NCU07503 – Uncharacterized protein, Neurospora crassa

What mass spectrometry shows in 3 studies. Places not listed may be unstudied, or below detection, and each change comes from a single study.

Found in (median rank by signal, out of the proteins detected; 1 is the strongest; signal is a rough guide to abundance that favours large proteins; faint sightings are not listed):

cultured cells	#1100 of 3200 (2 studies, 1000 to 1100)
mycelium	#1200 of 3600 (1 study)
conidia	#1500 of 3600 (1 study)